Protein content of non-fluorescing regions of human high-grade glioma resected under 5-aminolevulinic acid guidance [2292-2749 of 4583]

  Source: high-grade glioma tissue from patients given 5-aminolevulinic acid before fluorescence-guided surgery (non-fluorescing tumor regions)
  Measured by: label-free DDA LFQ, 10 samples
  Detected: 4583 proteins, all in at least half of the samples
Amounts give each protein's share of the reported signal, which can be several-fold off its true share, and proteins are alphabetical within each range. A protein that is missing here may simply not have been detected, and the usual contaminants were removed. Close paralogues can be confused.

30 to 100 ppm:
  ABHD16A
  ABI3
  ABR
  ACSL6
  ACTL6A
  ACYP1
  ADGRG1
  ADIRF
  AGPAT3
  ALDH1B1
  ANKHD1
  ANO6
  AP1M1
  APCS
  ARFIP1
  ARMC1
  ARMT1
  ATG7
  BBOX1
  BCAM
  BCAP29
  BPNT2
  BST2
  BUB3
  CAD
  CBX5
  CERS2
  CLUH
  CNTN2
  CNTNAP2
  COL4A6
  COL5A3
  COPS5
  COPZ1
  COQ8A
  COQ9
  CUX1
  DAAM2
  DCAF8
  DGLUCY
  DHX15
  DHX30
  DKK3
  DNAJC3
  DPM1
  EIF1AX/EIF1AY
  EIF3K
  EIF4EBP2
  EIF4G1
  EMC10
  EMC2
  EMD
  EPS8
  ERLEC1
  ERMN
  ESYT2
  EXOC3
  FAM120A
  FAM120B
  FAU
  FECH
  FNTA
  FNTB
  GAK
  GAN
  GATD1
  GET4
  GFUS
  GNPDA2
  GNS
  GPN2
  GPR37L1
  GRPEL1
  GRSF1
  HDAC2
  HGF
  HMGCL
  IARS1
  ICAM1
  IFI35
  IGKV3-11/IGKV3D-11
  INF2
  IRAG2
  ISCU
  JAM3
  JCHAIN
  JPT1
  KGD4
  KPNA1
  L1CAM
  LSM1
  LSM6
  LSM7
  LYPLA2
  LZTFL1
  MAGI2
  MAP4K4
  ME1
  MFN2
  MYG1
  NAPRT
  NCKIPSD
  NDUFA11
  NHP2
  NQO2
  NRBP1
  NSDHL
  NUDCD3
  NUDT2
  OAT
  OGFR
  OPHN1
  OSBP
  PARVA
  PCYT1A
  PDHX
  PDLIM1
  PDS5A
  PHKA1
  PLD3
  PLXNA4
  PMPCB
  PODXL
  PPM1H
  PREPL
  PRKAR2B
  PRKCB
  PRXL2B
  PTGR2
  PTK2
  PTPN23
  QARS1
  RAB13
  RAB3D
  RAB9A
  RANBP6
  RBM25
  RFTN2
  RTCA
  SAP18
  SEC24C
  SERPINB2
  SF1
  SF3A1
  SF3B4
  SGPL1
  SHANK1
  SHTN1
  SLC39A7
  SMAP1
  SNX27
  SPR
  SRP68
  SRPRB
  SRSF10
  STRA6
  STUB1
  STXBP3
  SVIP
  SYT2
  TBC1D24
  TFRC
  THOP1
  TM9SF4
  TMEM256
  TMEM30A
  TMT1B
  TNXB
  TSG101
  TTC1
  UBE4A
  UBXN1
  UFL1
  UPF1
  UQCR10
  UROD
  VASP
  VMA22
  VPS45
  VPS4B
  VTI1A
  WDFY1
  XPOT
  ZC3H15

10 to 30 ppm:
  ABCF3
  ABHD12
  ACAD8
  ACADSB
  ACBD7
  ACIN1
  ACY1
  ADAM10
  AGAP3
  AGO1
  ALDH16A1
  AMBP
  AMER2
  AMPD2
  AP1S1
  ARHGEF6
  ARMCX1
  ATP6V0D2
  B4GAT1
  BCAS2
  BCAT1
  BTN3A3
  C11orf68
  C12orf57
  C1orf198
  C5
  CAVIN2
  CBX1
  CCDC47
  CCNY
  CCS
  CD200
  CD276
  CD58
  CD74
  CDC42BPB
  CDC5L
  CDK11B/CDK11A
  CDV3
  CELSR2
  CHD4
  CHL1
  CHMP1A
  CHMP1B
  CHMP2A
  CHMP4A
  CIAO1
  CLPP
  COMMD3
  COX20
  CPLX1
  CPSF6
  CPVL
  CRLF3
  CRTAC1
  CTSA
  CUL4A
  CYBA
  DAG1
  DCAKD
  DCPS
  DCUN1D1
  DDI2
  DFFA
  DGKI/DGKZ
  DHRS1
  DKC1
  DLG4
  DNAJB4
  DNAJC13
  DNAJC6
  DR1
  ECM2
  EIF2B4
  EMC1
  EMC3
  EMC8
  EML4
  ENAH
  EPB42
  EPDR1
  EPHA4
  EPM2AIP1
  ERLIN1
  ETF1
  EXOC1
  EXOG
  FAM3C
  FBP1
  FDXR
  FOXK1
  FSD1L
  FTO
  FXYD6
  GABBR2
  GBA1
  GCLM
  GDPD1
  GLRX3
  GLYR1
  GMPPB
  GOLGB1
  GPC1
  H6PD
  HDLBP
  HECTD3
  HM13
  HOOK3
  HSD17B11
  HSDL1
  IGHV3-7/IGHV3-48/IGHV3-11/…
  IGHV4-28
  IGKV2-24/IGKV2D-24
  IGKV4-1
  INPP5F
  ITGA5
  ITGB3
  ITGB4
  ITIH3
  ITSN1
  KIAA1217
  LBR
  LGALSL
  LRRC4B
  MACROD1
  MAIP1
  MBNL1/MBNL2
  MCEE
  METAP2
  MFAP2
  MICAL3
  MIX23
  MMS19
  MPC2
  MRAS
  MROH1
  MRPL1
  MRPL13
  MRPL49
  MRPL50
  MRPS17
  MRPS22
  MSR1
  MSRA
  MTOR
  MTURN
  MYL6B
  MYLK
  MYOF
  NCALD
  NCAPG2
  NECAP1
  NFIX
  NIBAN1
  NME3
  NT5C
  NT5DC3
  NTPCR
  NUBP2
  NUCB2
  NUDT16
  NUP85
  NUP88
  OFD1
  OGA
  OGN
  OLFM1
  OPTN
  OTUD6B
  P2RX7
  PARP9
  PCYT2
  PDCD11
  PDIA5
  PDK1
  PF4
  PGAM5
  PIN4
  PIR
  PITRM1
  PPM1B
  PPP1R14B
  PPP3CB
  PPP6C
  PREB
  PRKAA1
  PRKACA
  PRMT1
  PRPF6
  PRRC1
  PSMB10
  PTP4A2
  PTPRA
  PTPRS
  PTTG1IP
  RAB3GAP2
  RAB4A
  RAB4B
  RABEP1
  RAE1
  RBM39
  RBP4
  RETREG2
  RHOC
  RMDN1
  RNF170
  RP2
  RPE
  RPS6KA1
  RRM2B
  SARS2
  SBF1
  SCAMP3
  SDR39U1
  SEC23IP
  SEL1L
  SF3A3
  SF3B1
  SF3B5
  SH3KBP1
  SHPK
  SIAE
  SLC35A4
  SLC39A14
  SLC44A2
  SLFN5
  SMAP
  SNAPIN
  SNRNP40
  SNRPB2
  SPCS3
  SRC
  SRP54
  SRSF5
  STAB1
  STK24
  STXBP6
  SUMF2
  SUOX
  SUPT16H
  TBL2
  TCEAL3
  TENM4
  TINAGL1
  TMCO1
  TMX3
  TNIK
  TNN
  TRIM25
  TXLNA
  UAP1
  UBE2K
  UBE2L6
  UBL5
  UBXN4
  UCHL5
  UMPS
  USP10
  VAC14
  VAMP1
  VCPIP1
  VPS11
  VPS25
  VWF
  WASHC2C
  WASL
  WDR44
  WDR48
  WNK1
  XRCC1
  YES1
  ZFR
  ZMPSTE24
  ZNF428